Title: dpy30, Dpy-30 histone methyltransferase complex regulatory subunit, Danio rerio [B8JMZ3]

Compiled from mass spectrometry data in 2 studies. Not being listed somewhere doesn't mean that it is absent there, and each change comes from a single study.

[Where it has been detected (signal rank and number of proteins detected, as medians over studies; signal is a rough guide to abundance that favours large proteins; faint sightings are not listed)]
* larval trunk [#1000 of 5700 (1 study)]
* ventricle [#2600 of 5000 (1 study)]
* atrium [#2800 of 5300 (1 study)]